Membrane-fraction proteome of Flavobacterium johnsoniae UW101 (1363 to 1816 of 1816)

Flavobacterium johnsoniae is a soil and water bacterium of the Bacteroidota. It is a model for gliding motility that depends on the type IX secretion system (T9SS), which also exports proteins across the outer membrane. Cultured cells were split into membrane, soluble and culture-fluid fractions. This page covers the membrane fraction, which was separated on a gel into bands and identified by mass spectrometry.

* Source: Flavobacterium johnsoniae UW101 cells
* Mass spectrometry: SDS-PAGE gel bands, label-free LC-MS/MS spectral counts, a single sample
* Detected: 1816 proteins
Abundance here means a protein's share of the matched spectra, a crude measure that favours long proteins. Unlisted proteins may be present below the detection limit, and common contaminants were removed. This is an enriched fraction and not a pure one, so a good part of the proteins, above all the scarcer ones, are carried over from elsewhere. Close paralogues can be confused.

Fjoh_0557 (Transcriptional regulator, AsnC family): 130 ppm; Fjoh_0561 (Hypothetical lipoprotein): 130 ppm; Fjoh_2474 (Hypothetical lipoprotein): 130 ppm; Fjoh_0866 (Ferritin): 130 ppm; Fjoh_4901 (Transcriptional regulator, TetR family): 130 ppm; Fjoh_0713 (Short-chain dehydrogenase/reductase SDR): 130 ppm; thrB (Homoserine kinase): 130 ppm; Fjoh_1863 (8-amino-7-oxononanoate synthase): 130 ppm; Fjoh_3831 (Hypothetical lipoprotein): 130 ppm; Fjoh_0160 (ECF subfamily RNA polymerase sigma-24 subunit): 130 ppm; Fjoh_1270 (Acid protease): 130 ppm; bioB (Biotin synthase): 130 ppm; Fjoh_1825 (DUF3754 domain-containing protein): 130 ppm; Fjoh_2423 (DUF4834 family protein): 130 ppm; Fjoh_2370 (Phosphoesterase, RecJ domain protein): 130 ppm; Fjoh_4255 (SusC-like TonB-dependent receptor): 130 ppm; Fjoh_3435 (argininosuccinate synthase): 130 ppm; murD (UDP-N-acetylmuramoylalanine--D-glutamate ligase): 130 ppm; Fjoh_0019 (Peptidase, subfamily S1B unassigned peptidases): 130 ppm; trmD (tRNA (guanine-N(1)-)-methyltransferase): 130 ppm; Fjoh_0048 (Transketolase domain protein): 130 ppm; Fjoh_0908 (RND efflux system, outer membrane lipoprotein, NodT family): 130 ppm; Fjoh_5030 (Polyphosphate kinase-2-related domain-containing protein): 130 ppm; nbaC (3-hydroxyanthranilate 3,4-dioxygenase): 130 ppm; Fjoh_1110 (Tryptophan halogenase): 130 ppm; Fjoh_3936 (histidine kinase): 130 ppm; Fjoh_0266 (Phosphohexomutase): 130 ppm; rpsM (Small ribosomal subunit protein uS13): 130 ppm; Fjoh_3951 (Type IX secretion system membrane protein PorP/SprF): 130 ppm.
Fjoh_2511 (cysteine desulfurase): 130 ppm; rpsF (Small ribosomal subunit protein bS6): 130 ppm; Fjoh_1589 (Hypothetical lipoprotein): 130 ppm; Fjoh_1209 (Candidate alpha-glucosidase Glycoside hydrolase family 97): 130 ppm; Fjoh_4757 (chitinase): 130 ppm; Fjoh_0547 (Secretion system C-terminal sorting domain-containing protein): 130 ppm; Fjoh_1046 (Glycosyltransferase family 9): 130 ppm; Fjoh_1386 (DUF502 domain-containing protein): 130 ppm; Fjoh_3380 (Transcriptional regulator, AraC family): 130 ppm; Fjoh_3843 (Peptidase S41): 130 ppm; Fjoh_2342 (Hypothetical lipoprotein): 130 ppm; Fjoh_2906 (Response regulator receiver protein): 130 ppm; Fjoh_1106 (3-oxoacyl-[acyl-carrier-protein] synthase 1): 130 ppm; Fjoh_1776 (O-methyltransferase, family 3): 130 ppm; Fjoh_0933 (Transcriptional regulator MntR): 130 ppm; Fjoh_3573 (DUF4393 domain-containing protein): 130 ppm; Fjoh_4534 (Ppx/GppA phosphatase): 130 ppm; Fjoh_1904 (Truncated hemoglobins-like protein): 130 ppm; Fjoh_0936 (Enoyl-CoA hydratase/isomerase): 130 ppm; Fjoh_1491 (O-acetylhomoserine/O-acetylserine sulfhydrylase): 130 ppm; hemL (Glutamate-1-semialdehyde 2,1-aminomutase): 130 ppm; Fjoh_0235 (Hydrolase or acyltransferase (Alpha/beta hydrolase superfamily)-like protein): 130 ppm; Fjoh_4033 (GCN5-related N-acetyltransferase): 100 ppm; serC (Phosphoserine aminotransferase): 100 ppm; Fjoh_0705 (Uncharacterized protein): 100 ppm; rpmD (Large ribosomal subunit protein uL30): 100 ppm; Fjoh_0282 (KpsF/GutQ family protein): 100 ppm; rpsR (Small ribosomal subunit protein bS18): 100 ppm; Fjoh_2811 (Orn/DAP/Arg decarboxylase 2): 100 ppm.
miaA (tRNA dimethylallyltransferase): 100 ppm; Fjoh_3640 (Uncharacterized protein): 100 ppm; Fjoh_3147 (Amino acid permease-associated region): 100 ppm; Fjoh_4574 (histidine kinase): 100 ppm; remC (RemC Candidate alpha-glycosyltransferase Glycosyltransferase family 4): 100 ppm; Fjoh_5048 (ABC-type Na+ efflux pump permease component-like protein): 100 ppm; Fjoh_0302 (Membrane bound O-acyl transferase, MBOAT family protein): 100 ppm; Fjoh_0989 (1-acyl-sn-glycerol-3-phosphate acyltransferase): 100 ppm; Fjoh_4206 (Hypothetical lipoprotein): 100 ppm; Fjoh_1847 (Hypothetical lipoprotein): 100 ppm; Fjoh_1257 (Alpha-ketoglutarate decarboxylase): 100 ppm; rpmI (Large ribosomal subunit protein bL35): 100 ppm; rpmH (Large ribosomal subunit protein bL34): 100 ppm; Fjoh_0987 (Thioesterase superfamily protein): 100 ppm; Fjoh_0407 (Hypothetical lipoprotein): 100 ppm; Fjoh_0542 (Phosphate-selective porin O and P): 100 ppm; Fjoh_1765 (Uncharacterized protein): 100 ppm; Fjoh_1996 (Beta-xylanase): 100 ppm; Fjoh_3371 (Predicted outer membrane protein): 100 ppm; Fjoh_2481 (Hypothetical lipoprotein): 100 ppm; Fjoh_3343 (Leucine-rich repeat domain-containing protein): 100 ppm; Fjoh_3565 (DUF1810 domain-containing protein): 100 ppm; Fjoh_0079 (Uncharacterized protein): 100 ppm; Fjoh_2231 (DUF4129 domain-containing protein): 100 ppm; Fjoh_0417 (Outer membrane protein beta-barrel domain-containing protein): 100 ppm; Fjoh_1355 (Major facilitator superfamily MFS_1): 100 ppm; Fjoh_1809 (Probable peptidoglycan glycosyltransferase FtsW): 100 ppm; Fjoh_1079 (Candidate beta-glycosyltransferase Glycosyltransferase family 2): 100 ppm; Fjoh_1261 (Major facilitator superfamily MFS_1): 100 ppm.
Fjoh_2067 (Uncharacterized protein): 100 ppm; Fjoh_2959 (Uncharacterized protein): 100 ppm; Fjoh_0562 (Uncharacterized protein): 100 ppm; Fjoh_0974 (Hypothetical lipoprotein): 100 ppm; Fjoh_3871 (SusC-like TonB-dependent receptor): 100 ppm; Fjoh_4329 (SusC-like TonB-dependent receptor): 100 ppm; Fjoh_2451 (6-phosphogluconolactonase): 100 ppm; Fjoh_2958 (Hypothetical lipoprotein): 100 ppm; Fjoh_4435 (DUF6377 domain-containing protein): 100 ppm; Fjoh_1050 (ABC transporter related): 100 ppm; Fjoh_0286 (Lysozyme-like protein Glycoside hydrolase family 25): 100 ppm; Fjoh_2817 (Hypothetical lipoprotein): 100 ppm; Fjoh_0161 (Anti-FecI sigma factor, FecR): 100 ppm; Fjoh_1070 (Lipoprotein-releasing system permease protein): 100 ppm; gldE (GldE): 100 ppm; Fjoh_1592 (histidine kinase): 100 ppm; Fjoh_2244 (Candidate beta-glycosyltransferase Glycosyltransferase family 2): 100 ppm; Fjoh_3801 (RagB/SusD domain protein): 100 ppm; Fjoh_4564 (Two component transcriptional regulator, LytTR family): 100 ppm; Fjoh_0241 (Outer membrane protein beta-barrel domain-containing protein): 100 ppm; Fjoh_1276 (Tetratricopeptide repeat protein): 100 ppm; Fjoh_2679 (Hypothetical lipoprotein): 100 ppm; Fjoh_4060 (Anaerobic ribonucleoside-triphosphate reductase activating protein): 100 ppm; Fjoh_4279 (Short-chain dehydrogenase/reductase SDR): 100 ppm; Fjoh_4762 (Letm1 RBD domain-containing protein): 100 ppm; Fjoh_4885 (FAD dependent oxidoreductase): 100 ppm; Fjoh_4925 (Transcriptional regulator, TetR family): 100 ppm; Fjoh_2169 (DUF4421 domain-containing protein): 100 ppm; Fjoh_0446 (Beta-ketoacyl-acyl-carrier-protein synthase I): 100 ppm.
groES (Co-chaperonin GroES): 100 ppm; Fjoh_0841 (Hypothetical lipoprotein): 100 ppm; Fjoh_4433 (RagB/SusD domain protein): 100 ppm; Fjoh_4950 (RagB/SusD domain protein): 100 ppm; Fjoh_4783 (Abortive infection protein): 100 ppm; Fjoh_0044 (Permease YjgP/YjgQ family protein): 100 ppm; Fjoh_0064 (TIGR01777 family protein): 100 ppm; Fjoh_0298 (Glycosyl transferase-like protein): 100 ppm; Fjoh_1302 (Hypothetical lipoprotein): 100 ppm; gldD (GldD): 100 ppm; Fjoh_4402 (Cl-channel, voltage-gated family protein): 100 ppm; Fjoh_4200 (Xanthine dehydrogenase, molybdenum binding subunit apoprotein): 100 ppm; Fjoh_0209 (Peptidase family S54, Rhomboid family protein): 100 ppm; Fjoh_0771 (Colicin V production protein): 100 ppm; remA (RemA): 100 ppm; purD (Phosphoribosylamine--glycine ligase): 100 ppm; Fjoh_0996 (Sporulation domain protein): 100 ppm; Fjoh_1265 (Transcriptional regulator, TetR family): 100 ppm; tgt (Queuine tRNA-ribosyltransferase): 100 ppm; Fjoh_4045 (Xylose isomerase domain protein TIM barrel): 100 ppm; Fjoh_4763 (Carbonic anhydrase 2): 100 ppm; Fjoh_0324 (Methyltransferase FkbM family): 100 ppm; Fjoh_3940 (Uncharacterized protein): 100 ppm; Fjoh_0159 (Hypothetical lipoprotein): 100 ppm; Fjoh_2016 (Uncharacterized protein): 100 ppm; Fjoh_2640 (AAA ATPase, central domain protein): 100 ppm; Fjoh_4199 (DUF2911 domain-containing protein): 100 ppm; Fjoh_0839 (D-isomer specific 2-hydroxyacid dehydrogenase, NAD-binding): 100 ppm; Fjoh_1909 (Glyoxylate/hydroxypyruvate reductase B): 100 ppm.
Fjoh_2019 (histidine kinase): 100 ppm; Fjoh_3576 (DEAD/DEAH box helicase domain protein): 100 ppm; Fjoh_3199 (L,D-transpeptidase catalytic domain): 100 ppm; Fjoh_4702 (Cytokinin riboside 5'-monophosphate phosphoribohydrolase): 100 ppm; Fjoh_0151 (Hypothetical lipoprotein): 100 ppm; Fjoh_3413 (Agmatine deiminase): 100 ppm; rplN (Large ribosomal subunit protein uL14): 100 ppm; Fjoh_1633 (Sporulation domain protein): 100 ppm; ilvC (Ketol-acid reductoisomerase (NADP(+))): 100 ppm; Fjoh_3466 (DUF4835 family protein): 100 ppm; Fjoh_1472 (BFN domain-containing protein): 100 ppm; Fjoh_2807 (DinB-like domain-containing protein): 100 ppm; Fjoh_4499 (RagB/SusD domain protein): 100 ppm; ribB (3,4-dihydroxy-2-butanone 4-phosphate synthase): 100 ppm; Fjoh_1178 (Cysteine desulfurase): 100 ppm; Fjoh_0755 (Ribose-phosphate pyrophosphokinase): 100 ppm; Fjoh_4979 (Beta-lactamase): 100 ppm; Fjoh_2844 (Glyoxalase): 100 ppm; Fjoh_2808 (DNA helicase RecQ): 100 ppm; Fjoh_3386 (Tyrosine--tRNA ligase): 100 ppm; dxs (1-deoxy-D-xylulose-5-phosphate synthase): 100 ppm; Fjoh_3584 (Uncharacterized protein): 100 ppm; Fjoh_1080 (Uncharacterized protein): 100 ppm; Fjoh_0108 (Nucleoside-diphosphate-sugar pyrophosphorylase/translation initiation factor 2B gamma/epsilon subunits-like protein): 100 ppm; Fjoh_0136 (ATPase-like protein): 100 ppm; Fjoh_4476 (Zeta toxin domain-containing protein): 100 ppm; Fjoh_2639 (Peptidase subfamily S8A): 100 ppm; Fjoh_3789 (histidine kinase): 100 ppm; Fjoh_1508 (Methionine synthase): 100 ppm.
hisB (Histidine biosynthesis bifunctional protein HisB): 100 ppm; Fjoh_4322 (G:T/U mismatch-specific DNA glycosylase-like protein): 100 ppm; Fjoh_2612 (Peptidase family M14-like protein): 100 ppm; Fjoh_2442 (Beta-lactamase domain protein): 100 ppm; Fjoh_0010 (Short-chain dehydrogenase/reductase SDR): 100 ppm; pncB (Nicotinate phosphoribosyltransferase): 100 ppm; Fjoh_4712 (Ribosomal large subunit pseudouridine synthase D): 100 ppm; Fjoh_1921 (Hypothetical lipoprotein): 100 ppm; Fjoh_1521 (Deoxyguanosinetriphosphate triphosphohydrolase): 100 ppm; aroA (3-phosphoshikimate 1-carboxyvinyltransferase): 100 ppm; ddl (D-alanine--D-alanine ligase): 100 ppm; Fjoh_1484 (GLPGLI family protein): 100 ppm; Fjoh_2727 (Cof-like hydrolase): 100 ppm; rplJ (Large ribosomal subunit protein uL10): 100 ppm; Fjoh_1349 (DUF58 domain-containing protein): 100 ppm; Fjoh_4093 (Candidate pectin or pectate lyase Polysaccharide lyase family 1): 100 ppm; Fjoh_0168 (Aldo/keto reductase): 100 ppm; Fjoh_2199 (DNA-binding protein): 100 ppm; Fjoh_2406 (Candidate d-4,5 unsaturated beta-glycuronidase Glycoside hydrolase family 88): 100 ppm; Fjoh_1129 (Superoxide dismutase): 100 ppm; Fjoh_2695 (Helicase ATP-binding domain-containing protein): 100 ppm; Fjoh_1348 (Aminopeptidase N): 100 ppm; Fjoh_4628 (Two component transcriptional regulator, LuxR family): 100 ppm; Fjoh_4700 (6-phosphogluconolactonase): 100 ppm; trpA (Tryptophan synthase alpha chain): 100 ppm; Fjoh_4715 (Sensory/regulatory protein RpfC): 100 ppm; Fjoh_4429 (Candidate alpha-glucosidase Glycoside hydrolase family 97): 100 ppm; Fjoh_1091 (Cell filamentation protein Fic): 100 ppm; Fjoh_2902 (Acyl-(Acyl-carrier-protein)--UDP-N-acetylglucosamine O-acyltransferase): 100 ppm.
Fjoh_0551 (NAD-dependent epimerase/dehydratase): 100 ppm; Fjoh_2222 (Ferric uptake regulation protein): 100 ppm; Fjoh_3826 (Short-chain dehydrogenase/reductase SDR): 100 ppm; Fjoh_4717 (Candidate deacetylase Carbohydrate esterase family 14): 100 ppm; Fjoh_2942 (Bestrophin): 100 ppm; Fjoh_2433 (Hypothetical lipoprotein): 100 ppm; Fjoh_2868 (Peptidase family M1, membrane alanine aminopeptidase): 100 ppm; Fjoh_0248 (Hypothetical lipoprotein): 100 ppm; greA (Transcription elongation factor GreA): 100 ppm; Fjoh_2933 (DUF1697 domain-containing protein): 100 ppm; Fjoh_3505 (Hypothetical lipoprotein): 100 ppm; Fjoh_0246 (Peptidoglycan-binding LysM): 100 ppm; Fjoh_1165 (NADH:flavin oxidoreductase/NADH oxidase): 100 ppm; Fjoh_4710 (SH3, type 3 domain protein): 100 ppm; Fjoh_4626 (DUF4202 domain-containing protein): 100 ppm; Fjoh_3355 (histidine kinase): 100 ppm; Fjoh_0971 (Hypothetical lipoprotein): 100 ppm; Fjoh_4133 (Signal transduction histidine kinase, LytS): 100 ppm; Fjoh_4178 (Periplasmic ligand-binding sensor protein): 100 ppm; Fjoh_4760 (DUF306 domain-containing protein): 100 ppm; pgl (6-phosphogluconolactonase): 100 ppm; Fjoh_3636 (Uncharacterized protein): 77 ppm; Fjoh_1719 (2-amino-4-hydroxy-6-hydroxymethyldihydropteridine pyrophosphokinase): 77 ppm; Fjoh_0985 (DNA polymerase III gamma/tau subunits-like protein): 77 ppm; dapF (Diaminopimelate epimerase): 77 ppm; Fjoh_1117 (NUDIX hydrolase): 77 ppm; Fjoh_1608 (Peptidyl-dipeptidase Dcp): 77 ppm; Fjoh_0466 (Transcriptional regulator, MerR family): 77 ppm; Fjoh_0532 (Co-chaperone DjlA N-terminal domain-containing protein): 77 ppm.
tatA (Sec-independent protein translocase protein TatA): 77 ppm; Fjoh_1901 (Hypothetical lipoprotein): 77 ppm; Fjoh_1664 (DUF420 domain-containing protein): 77 ppm; cutC (PF03932 family protein CutC): 77 ppm; Fjoh_1339 (Hypothetical lipoprotein): 77 ppm; Fjoh_2040 (alpha-L-fucosidase): 77 ppm; Fjoh_0130 (Cation diffusion facilitator family transporter): 77 ppm; Fjoh_0290 (Sugar phosphotransferase): 77 ppm; Fjoh_0863 (Chloramphenicol acetyltransferase): 77 ppm; Fjoh_3300 (Spermine/spermidine N-acetyltransferase): 77 ppm; Fjoh_1312 (Oxidoreductase domain protein): 77 ppm; Fjoh_0614 (General secretion pathway protein F): 77 ppm; Fjoh_1381 (Uncharacterized protein): 77 ppm; Fjoh_1798 (Lipoprotein): 77 ppm; rlmF (Ribosomal RNA large subunit methyltransferase F): 77 ppm; Fjoh_1176 (Fe-S metabolism associated SufE): 77 ppm; Fjoh_0052 (Phosphoribosyltransferase): 77 ppm; Fjoh_1436 (Hypothetical lipoprotein): 77 ppm; Fjoh_1351 (Hypothetical lipoprotein): 77 ppm; Fjoh_4002 (Signal transduction histidine kinase, LytS): 77 ppm; Fjoh_1735 (Pirin domain protein): 77 ppm; Fjoh_1743 (Uncharacterized protein): 77 ppm; Fjoh_0354 (dTDP-glucose 4,6-dehydratase): 77 ppm; Fjoh_0555 (DUF4271 domain-containing protein): 77 ppm; Fjoh_4404 (TIGR00341 family protein): 77 ppm; Fjoh_3490 (Pirin domain protein): 77 ppm; Fjoh_2944 (Glutathione peroxidase): 77 ppm; Fjoh_2318 (Transcriptional regulator, AraC family): 77 ppm; nhaA2 (Na(+)/H(+) antiporter NhaA 2): 77 ppm.
argF' (N-succinylornithine carbamoyltransferase): 77 ppm; Fjoh_4918 (Transferase hexapeptide repeat containing protein): 77 ppm; Fjoh_3022 (Hypothetical conjugative transposon protein): 77 ppm; Fjoh_4422 (Arsenical-resistance protein): 77 ppm; Fjoh_1015 (Lysine exporter protein (LYSE/YGGA)): 77 ppm; Fjoh_2627 (MscS Mechanosensitive ion channel): 77 ppm; thyA (Thymidylate synthase): 77 ppm; Fjoh_2613 (DEAD/DEAH box helicase domain protein): 77 ppm; Fjoh_4154 (Uncharacterized protein): 77 ppm; Fjoh_2760 (Uncharacterized protein): 77 ppm; Fjoh_0199 (Thioredoxin reductase): 77 ppm; Fjoh_1804 (S-adenosyl-methyltransferase): 77 ppm; Fjoh_1492 (homoserine dehydrogenase): 77 ppm; Fjoh_0880 (Lipoprotein): 77 ppm; Fjoh_1075 (Phenylacetate--CoA ligase): 77 ppm; Fjoh_4616 (Aldo/keto reductase): 77 ppm; Fjoh_2787 (Tetratricopeptide TPR_2 repeat protein): 77 ppm; hisG (ATP phosphoribosyltransferase): 77 ppm; Fjoh_3454 (Acyl-ACP thioesterase): 77 ppm; Fjoh_1039 (UDP-N-acetylglucosamine 2-epimerase): 77 ppm; Fjoh_0456 (Chalcone isomerase domain-containing protein): 77 ppm; Fjoh_4539 (Type IX secretion system membrane protein PorP/SprF): 77 ppm; Fjoh_4845 (histidine kinase): 77 ppm; Fjoh_4317 (AsmA family protein): 77 ppm; Fjoh_3487 (Ribonuclease BN): 77 ppm; Fjoh_2444 (Uncharacterized protein): 77 ppm; Fjoh_2426 (Polysaccharide biosynthesis protein): 77 ppm; Fjoh_1621 (histidine kinase): 77 ppm; Fjoh_1451 (TonB-dependent receptor): 77 ppm.
Fjoh_1330 (ABC transporter related): 77 ppm; Fjoh_1076 (Peptidase family C45, acyl-coenzyme A:6-aminopenicillanic acid acyl-transferase): 77 ppm; Fjoh_1917 (D-isomer specific 2-hydroxyacid dehydrogenase, NAD-binding): 77 ppm; Fjoh_1038 (Glycosyltransferase family 4): 77 ppm; Fjoh_1389 (GHMP kinase): 77 ppm; clpP (ATP-dependent Clp protease proteolytic subunit): 77 ppm; Fjoh_1890 (TPM domain-containing protein): 77 ppm; Fjoh_3334 (Uncharacterized protein): 77 ppm; Fjoh_4984 (CinA-like protein): 77 ppm; Fjoh_4528 (Transport-associated protein): 77 ppm; Fjoh_0278 (Uncharacterized protein): 77 ppm; Fjoh_1043 (Beta-carotene 15,15'-monooxygenase): 77 ppm; Fjoh_0864 (OmpA/MotB domain protein): 77 ppm; Fjoh_1714 (DUF2797 domain-containing protein): 77 ppm; Fjoh_0289 (Lnb N-terminal periplasmic domain-containing protein): 77 ppm; Fjoh_4454 (DUF983 domain-containing protein): 77 ppm; Fjoh_0347 (Nucleotidyl transferase): 77 ppm; Fjoh_2749 (Putative auto-transporter adhesin head GIN domain-containing protein): 77 ppm; Fjoh_2919 (Type I restriction enzyme R protein N-terminal domain-containing protein): 77 ppm; purU (Formyltetrahydrofolate deformylase): 77 ppm; Fjoh_2166 (Uncharacterized protein): 77 ppm; Fjoh_4891 (Hypothetical lipoprotein): 77 ppm; Fjoh_3583 (Uncharacterized protein): 77 ppm; smpB (SsrA-binding protein): 77 ppm; Fjoh_3135 (Anti-sigma regulatory factor, serine/threonine protein kinase): 77 ppm; Fjoh_1737 (Helix-turn-helix domain protein): 77 ppm; Fjoh_0947 (Uncharacterized protein): 77 ppm; Fjoh_0723 (BatE-like protein): 77 ppm; Fjoh_4532 (NAD(P)H dehydrogenase (Quinone)): 77 ppm.
Fjoh_3959 (Outer membrane protein-like protein): 77 ppm; Fjoh_3657 (Adenylate kinase): 77 ppm; Fjoh_2216 (Hypothetical lipoprotein): 77 ppm; Fjoh_0312 (Alpha-glycosyltransferase-like protein Glycosyltransferase family 4): 77 ppm; Fjoh_4580 (Candidate alpha-glycosyltransferase Glycosyltransferase family 4): 77 ppm; Fjoh_3952 (Conserved repeat domain protein): 77 ppm; Fjoh_1468 (Dihydrofolate reductase): 77 ppm; Fjoh_1903 (Uncharacterized protein): 77 ppm; Fjoh_0850 (DNA mimic protein DMP19 C-terminal domain-containing protein): 77 ppm; Fjoh_4709 (L-serine dehydratase): 77 ppm; Fjoh_3586 (Uncharacterized protein): 77 ppm; Fjoh_4428 (Kojibiose hydrolase): 77 ppm; Fjoh_2918 (DNA polymerase III subunit delta): 77 ppm; Fjoh_2320 (Ferritin, Dps family protein): 77 ppm; Fjoh_4505 (Acyl carrier protein phosphodiesterase): 77 ppm; Fjoh_2880 (Two component transcriptional regulator, winged helix family): 77 ppm; Fjoh_3592 (Bacteroides conjugative transposon integrase-like protein): 77 ppm; Fjoh_2547 (Transcriptional regulator): 77 ppm; Fjoh_0935 (Uncharacterized protein): 77 ppm; rpsT (Small ribosomal subunit protein bS20): 77 ppm; Fjoh_2573 (Threonine synthase): 77 ppm; Fjoh_3976 (Two component transcriptional regulator, LytTR family): 77 ppm; Fjoh_4469 (Phosphoesterase, PA-phosphatase related): 77 ppm; Fjoh_2175 (Thiamine diphosphokinase): 77 ppm; Fjoh_3918 (Two component transcriptional regulator, winged helix family): 77 ppm; Fjoh_4581 (ABC transporter ATPase): 77 ppm; recR (Recombination protein RecR): 77 ppm; Fjoh_2446 (HEAT repeat domain-containing protein): 77 ppm; pcm (Protein-L-isoaspartate O-methyltransferase): 77 ppm.
Fjoh_4420 (Uncharacterized protein): 77 ppm; Fjoh_1282 (Transcriptional regulator, LysR family): 77 ppm; Fjoh_4994 (Undecaprenyl-phosphate galactose phosphotransferase): 77 ppm; Fjoh_3445 (Helix-turn-helix domain protein): 77 ppm; Fjoh_3733 (Cyclic nucleotide-binding protein): 77 ppm; Fjoh_4747 (Prokaryotic RING finger family 4): 77 ppm; Fjoh_5015 (Adenylosuccinate lyase): 77 ppm; Fjoh_1014 (7,8-dihydroneopterin aldolase): 77 ppm; Fjoh_0725 (Succinylglutamate desuccinylase/aspartoacylase): 77 ppm; Fjoh_3728 (Uncharacterized protein): 77 ppm; Fjoh_0119 (Zoocin A peptidase family M23): 77 ppm; Fjoh_0144 (Uncharacterized protein): 77 ppm; Fjoh_1010 (Gas vesicle protein): 77 ppm; Fjoh_1892 (Transcriptional regulator): 77 ppm; Fjoh_3137 (Anti-sigma-factor antagonist): 77 ppm; Fjoh_3202 (histidine kinase): 77 ppm; Fjoh_3587 (PD-(D/E)XK nuclease superfamily protein): 77 ppm; rpe (Ribulose-phosphate 3-epimerase): 77 ppm; Fjoh_3909 (Hydrogenase maturation protease): 77 ppm; Fjoh_0958 (Cytochrome c551/c552-like protein): 77 ppm; Fjoh_4054 (Hemoglobin): 77 ppm; trpF (N-(5'-phosphoribosyl)anthranilate isomerase): 77 ppm; Fjoh_3720 (Transcriptional regulator, XRE family): 77 ppm; Fjoh_4268 (Hypothetical lipoprotein): 77 ppm; Fjoh_1303 (RNP-1 like RNA-binding protein): 77 ppm; Fjoh_4666 (Phosphoesterase): 77 ppm; Fjoh_5021 (LAO/AO transport system ATPase): 77 ppm; Fjoh_1495 (OsmC family protein): 77 ppm; Fjoh_0182 (Pentapeptide repeat protein): 77 ppm.
Fjoh_1437 (Hypothetical lipoprotein): 77 ppm; Fjoh_3195 (NAD-dependent epimerase/dehydratase): 77 ppm; Fjoh_1133 (RNA polymerase sigma factor): 77 ppm; Fjoh_4257 (Transcriptional regulator, LacI family): 77 ppm; pyrB (Aspartate carbamoyltransferase catalytic subunit): 77 ppm; Fjoh_0412 (HAD-superfamily hydrolase, subfamily IA, variant 1): 77 ppm; Fjoh_4145 (Redoxin domain protein): 77 ppm; kptA (Probable RNA 2'-phosphotransferase): 77 ppm; Fjoh_1721 (tRNA/rRNA methyltransferase (SpoU)): 77 ppm; Fjoh_4759 (DUF4251 domain-containing protein): 77 ppm; Fjoh_2586 (OsmC family protein): 77 ppm; rsmA (Ribosomal RNA small subunit methyltransferase A): 77 ppm; pth (Peptidyl-tRNA hydrolase): 77 ppm; Fjoh_1514 (Pyridoxal-dependent decarboxylase): 77 ppm; Fjoh_4042 (Sugar binding protein/LacI transcriptional regulator): 77 ppm; Fjoh_3479 (Histidyl-tRNA synthetase): 77 ppm; Fjoh_1085 (Possible lipoprotein carrier protein LolA): 77 ppm; Fjoh_2614 (Uncharacterized protein): 77 ppm; Fjoh_1387 (Mevalonate kinase-like protein): 77 ppm; ruvC (Crossover junction endodeoxyribonuclease RuvC): 77 ppm; Fjoh_2412 (Blue (Type 1) copper domain protein): 77 ppm; Fjoh_4000 (Helix-turn-helix-domain containing protein, AraC type): 77 ppm; Fjoh_3503 (Alkyl hydroperoxide reductase/ Thiol specific antioxidant/ Mal allergen): 77 ppm; Fjoh_2030 (Two component transcriptional regulator, LytTR family): 77 ppm; Fjoh_0453 (Short-chain dehydrogenase/reductase SDR): 77 ppm; Fjoh_4695 (Uncharacterized protein): 77 ppm; Fjoh_4579 (Hypothetical lipoprotein): 77 ppm; Fjoh_3399 (histidine kinase): 77 ppm; Fjoh_2935 (ATP-dependent DNA helicase RecG): 77 ppm.
Fjoh_4517 (16S rRNA (Guanine(966)-N(2))-methyltransferase RsmD): 77 ppm; Fjoh_2669 (Uncharacterized protein): 77 ppm; Fjoh_1536 (Uncharacterized protein): 77 ppm; Fjoh_1229 (LemA family protein): 77 ppm; Fjoh_1227 (Uncharacterized protein): 77 ppm; Fjoh_0145 (Transcriptional regulator, GntR family): 77 ppm; Fjoh_4746 (Uncharacterized protein): 77 ppm; Fjoh_4665 (histidine kinase): 77 ppm; Fjoh_4485 (Outer membrane efflux protein): 77 ppm; Fjoh_4326 (Candidate alpha-glycosidase Glycoside hydrolase family 97): 77 ppm; Fjoh_4292 (histidine kinase): 77 ppm; Fjoh_3337 (SusC-like TonB-dependent receptor): 77 ppm; Fjoh_2272 (PDZ/DHR/GLGF domain protein): 77 ppm; Fjoh_0566 (Hypothetical lipoprotein): 77 ppm; Fjoh_2830 (DUF2200 domain-containing protein): 77 ppm; Fjoh_1983 (Luciferase-like monooxygenase): 77 ppm; Fjoh_2623 (Rhodanese domain protein): 77 ppm; Fjoh_0740 (Arsenate reductase and related): 77 ppm; Fjoh_0296 (Methyltransferase domain-containing protein): 77 ppm; Fjoh_0270 (peptide-methionine (R)-S-oxide reductase): 77 ppm; Fjoh_4192 (Pectate lyase superfamily protein domain-containing protein): 77 ppm; Fjoh_4556 (Beta-N-acetylglucosaminidase-like protein Glycoside hydrolase family 20): 77 ppm; Fjoh_0067 (Thioesterase superfamily protein): 77 ppm; Fjoh_1538 (Single-stranded DNA-binding protein): 77 ppm; atpC (H+-transporting two-sector ATPase, delta/epsilon subunit): 77 ppm; Fjoh_1699 (Peptidase family S33-like protein): 77 ppm; Fjoh_1945 (DUF3467 domain-containing protein): 77 ppm; Fjoh_0678 (Hydroxymethylglutaryl-CoA synthase): 77 ppm; Fjoh_1177 (Hypothetical lipoprotein): 77 ppm.
aroK (Shikimate kinase): 77 ppm; Fjoh_4997 (Peptidyl-prolyl cis-trans isomerase): 77 ppm; Fjoh_4408 (Transporter, hydrophobe/amphiphile efflux-1 (HAE1) family): 77 ppm; Fjoh_2734 (histidine kinase): 77 ppm; Fjoh_2513 (Candidate alpha-glycosyltransferase Glycosyltransferase family 4): 77 ppm; Fjoh_1185 (Iron-sulfur cluster assembly accessory protein): 77 ppm; Fjoh_0156 (Helix-turn-helix-domain containing protein, AraC type): 77 ppm; Fjoh_5038 (Uncharacterized protein): 77 ppm; Fjoh_2480 (CBS domain and cyclic nucleotide-regulated nucleotidyltransferase): 77 ppm; nadD (Probable nicotinate-nucleotide adenylyltransferase): 77 ppm; purC (Phosphoribosylaminoimidazole-succinocarboxamide synthase): 77 ppm; Fjoh_0830 (Protein tas): 77 ppm; rsmG (Ribosomal RNA small subunit methyltransferase G): 77 ppm; Fjoh_3497 (Dihydropteroate synthase): 77 ppm; lysA (Diaminopimelate decarboxylase): 77 ppm; Fjoh_4659 (Dienelactone hydrolase): 77 ppm; Fjoh_2833 (Transglutaminase): 77 ppm; rimP (Ribosome maturation factor RimP): 77 ppm; Fjoh_0402 (Uncharacterized protein): 77 ppm.